# Trm7-32, tRNA (cytidine(32)-2'-O)-methyltransferase, Drosophila melanogaster

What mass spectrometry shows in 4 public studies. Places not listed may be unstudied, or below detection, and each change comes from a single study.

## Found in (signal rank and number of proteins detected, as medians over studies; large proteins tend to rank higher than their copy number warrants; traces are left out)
- preblastoderm embryo extract: no. 1300 of 2500 (1 study)
- S2R+ cells: no. 2900 of 4200 (1 study)
- prepupa: no. 4200 of 6900 (1 study)

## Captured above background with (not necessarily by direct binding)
- detour:GFP pull-down vs GFP alone [anti-GFP pull-downs from Drosophila S2 cells vs anti-GFP pull-downs from Drosophila S2 cells expressing GFP]: quantified only in detour:GFP (n=3)